# Danio rerio znf185, Zinc finger protein 185 with LIM domain [A0A0R4IJP7]

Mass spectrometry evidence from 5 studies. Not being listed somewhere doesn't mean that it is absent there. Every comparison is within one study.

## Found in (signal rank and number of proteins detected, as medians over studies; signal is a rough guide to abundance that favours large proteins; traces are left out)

• larval trunk | #1100 of 5700 (1 study)
• sperm | #1200 of 4700 (1 study)
• embryo | #1800 of 7700 (1 study)
• larva | #2200 of 6000 (1 study)
• atrium | #2600 of 5300 (1 study)
• ventricle | #3400 of 5000 (1 study)

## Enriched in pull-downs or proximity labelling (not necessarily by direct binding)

• BONCAT (DBCO-agarose click) pull-downs from whole zebrafish larvae; AHA-labeled (4 mM, 48 h) vs unlabeled control: 4.9x (n=3)